Title: Mouse activated CD8+ T cells lacking NAE1 compared with wild type

CD8+ T cells lacking NAE1, the regulatory subunit of the NEDD8-activating enzyme, were activated in vitro and compared with activated wild-type CD8+ T cells. Without NAE1, proteins cannot be modified with NEDD8, which in particular leaves cullin-RING ubiquitin ligases inactive and alters the stability of many of their substrates.

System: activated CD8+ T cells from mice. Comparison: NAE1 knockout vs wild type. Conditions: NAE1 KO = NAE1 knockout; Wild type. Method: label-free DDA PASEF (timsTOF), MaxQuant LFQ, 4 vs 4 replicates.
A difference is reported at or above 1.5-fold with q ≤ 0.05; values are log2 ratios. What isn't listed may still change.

Of 2051 proteins compared, 59 were higher and 50 lower in “NAE1 KO” than in “Wild type”.

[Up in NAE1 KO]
  Zc3h11a [Q6NZF1] | +2.5, 3/3 agree
  Rbm19 [Q8R3C6] | +2.3, 4/4 agree
  Morf4l1 [P60762] | +2.0, 4/4 agree
  Gnl2 [Q99LH1] | +2.0, 4/4 agree
  Bysl [O54825] | +1.8, 4/4 agree
  Metap2 [O08663] | +1.8, 4/4 agree
  Larp4 [Q8BWW4] | +1.6, 4/4 agree
  Txlna [Q6PAM1] | +1.6, 4/4 agree
  Ube2s [Q921J4] | +1.6, 4/4 agree
  Hmgb3 [O54879] | +1.5, 4/4 agree
  Cul4b [A2A432] | +1.5, 4/4 agree
  Uck2 [Q99PM9] | +1.4, 4/4 agree
  Txnrd1 [Q9JMH6] | +1.3, 4/4 agree
  Sbds [P70122] | +1.3, 4/4 agree
  Ftsj3 [Q9DBE9] | +1.2, 4/4 agree
  Parn [Q8VDG3] | +1.2, 4/4 agree
  Rasal3 [Q8C2K5] | +1.2, 4/4 agree
  Eif1/Eif1b [P48024] | +1.2, 4/4 agree
  Sf3b4 [Q8QZY9] | +1.2, 4/4 agree
  Smc1a [Q9CU62] | +1.1, 4/4 agree
  Ass1 [P16460] | +1.1, 4/4 agree
  Vim [P20152] | +1.0, 4/4 agree
  Ktn1 [Q61595] | +1.0, 4/4 agree
  Rrs1 [Q9CYH6] | +1.0, 4/4 agree
  Esd [Q9R0P3] | +1.0, 4/4 agree
  Rpl22l1 [Q9D7S7] | +1.0, 4/4 agree
  Ddx18 [Q8K363] | +0.9, 4/4 agree
  Riox2 [Q8CD15] | +0.9, 4/4 agree
  Nop16 [Q9CPT5] | +0.9, 4/4 agree
  Ddx21 [Q9JIK5] | +0.9, 4/4 agree
  Ebna1bp2 [Q9D903] | +0.9, 4/4 agree
  Dnajc7 [Q9QYI3] | +0.9, 4/4 agree
  Top1 [Q04750] | +0.8, 4/4 agree
  Abcf2 [Q99LE6] | +0.8, 4/4 agree
  Znf622 [Q91VY9] | +0.8, 4/4 agree
  Rrp12 [Q6P5B0] | +0.8, 4/4 agree
  Cluh [Q5SW19] | +0.8, 4/4 agree
  Gtpbp4 [Q99ME9] | +0.8, 4/4 agree
  Mrto4 [Q9D0I8] | +0.8, 4/4 agree
  Satb1 [Q60611] | +0.8, 4/4 agree
  Ddx27 [Q921N6] | +0.8, 4/4 agree
  Dis3 [Q9CSH3] | +0.8, 4/4 agree
  Pno1 [Q9CPS7] | +0.8, 4/4 agree
  Pin4 [Q9CWW6] | +0.7, 4/4 agree
  Rrp9 [Q91WM3] | +0.7, 4/4 agree
  Kpna2 [P52293] | +0.7, 4/4 agree
  Ybx3 [Q9JKB3] | +0.7, 4/4 agree
  Rpl11 [Q9CXW4] | +0.7, 4/4 agree
  Etf1 [Q8BWY3] | +0.7, 4/4 agree
  Rpl27a [P14115] | +0.7, 4/4 agree
  Caprin1 [Q60865] | +0.7, 4/4 agree
  Rps20 [P60867] | +0.7, 4/4 agree
  Ddx5 [Q61656] | +0.7, 4/4 agree
  Dnaja1 [P63037] | +0.6, 4/4 agree
  Q9D937 – Uncharacterized protein C11orf98 homolog | +0.6, 4/4 agree
  Rps3 [P62908] | +0.6, 4/4 agree
  Zc3hav1 [Q3UPF5] | +0.6, 4/4 agree
  Rpl22 [P67984] | +0.6, 4/4 agree

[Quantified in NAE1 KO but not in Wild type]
  Mrfap1 [Q9CQL7] | 4/4 replicates

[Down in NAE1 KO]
  Slc2a3 [P32037] | -3.9, 3/3 agree
  Iars2 [Q8BIJ6] | -3.6, 2/2 agree
  Fam162a [Q9D6U8] | -3.4, 4/4 agree
  Ero1a [Q8R180] | -2.6, 4/4 agree
  Wdr82 [Q8BFQ4] | -2.2, 4/4 agree
  Mvd [Q99JF5] | -1.7, 4/4 agree
  P4ha1 [Q60715] | -1.5, 4/4 agree
  Higd1a [Q9JLR9] | -1.5, 3/3 agree
  Ostf1 [Q62422] | -1.5, 4/4 agree
  Slc16a3 [P57787] | -1.4, 3/3 agree
  Ndufs1 [Q91VD9] | -1.2, 4/4 agree
  Parp9 [Q8CAS9] | -1.2, 3/3 agree
  Pgm1 [Q9D0F9] | -1.2, 4/4 agree
  Anxa2 [P07356] | -1.2, 4/4 agree
  Grhpr [Q91Z53] | -1.2, 2/2 agree
  Adprh [P54923] | -1.2, 4/4 agree
  Pgls [Q9CQ60] | -1.1, 4/4 agree
  Prdx5 [P99029] | -1.0, 4/4 agree
  Lonp1 [Q8CGK3] | -1.0, 4/4 agree
  Cycs [P62897] | -1.0, 4/4 agree
  Bdh1 [Q80XN0] | -1.0, 4/4 agree
  Scfd1 [Q8BRF7] | -1.0, 4/4 agree
  Pgam1 [Q9DBJ1] | -0.9, 4/4 agree
  Nfkb2 [Q9WTK5] | -0.9, 4/4 agree
  Tpi1 [P17751] | -0.9, 4/4 agree
  Stat3 [P42227] | -0.9, 4/4 agree
  Acat1 [Q8QZT1] | -0.9, 4/4 agree
  Pfkl [P12382] | -0.9, 4/4 agree
  Rras2 [P62071] | -0.8, 4/4 agree
  Nampt [Q99KQ4] | -0.8, 4/4 agree
  Pgk1 [P09411] | -0.8, 4/4 agree
  Me2 [Q99KE1] | -0.8, 4/4 agree
  Themis [Q8BGW0] | -0.8, 4/4 agree
  Pfkp [Q9WUA3] | -0.8, 4/4 agree
  Psmb9 [P28076] | -0.8, 4/4 agree
  Npepps [Q11011] | -0.8, 4/4 agree
  Galk1 [Q9R0N0] | -0.8, 4/4 agree
  Chchd2 [Q9D1L0] | -0.7, 4/4 agree
  Gapdh [P16858] | -0.7, 4/4 agree
  Pkm [P52480] | -0.7, 4/4 agree
  Eno1 [P17182] | -0.7, 4/4 agree
  Ldha [P06151] | -0.7, 4/4 agree
  Gpi [P06745] | -0.7, 4/4 agree
  Aldoa [P05064] | -0.7, 4/4 agree
  Itgb2 [P11835] | -0.6, 4/4 agree

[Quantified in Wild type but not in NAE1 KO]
  Aldoc [P05063] | 4/4 replicates
  S100a10 [P08207] | 4/4 replicates
  Isg15 [Q64339] | 4/4 replicates
  Ccr7 [P47774] | 4/4 replicates
  Ncf1 [Q09014] | 4/4 replicates

Many glycolytic enzymes (Gapdh, Aldoa, Tpi1, Pgam1, Pfkl, Pfkp) and hypoxia-inducible proteins such as Slc2a3, Slc16a3, Fam162a, Ero1a and P4ha1 are lower in the knockout, along with several mitochondrial proteins, in line with a weakened metabolic programme. Nucleolar ribosome-biogenesis factors (Rbm19, Gnl2, Bysl, Ftsj3, Rrs1, Ddx18, Nop16, Rrp12) are higher, as is the antioxidant enzyme Txnrd1, a target of the cullin-regulated transcription factor NRF2. Knockout and wild-type cells come from different animals, so some differences may reflect the mice rather than neddylation alone.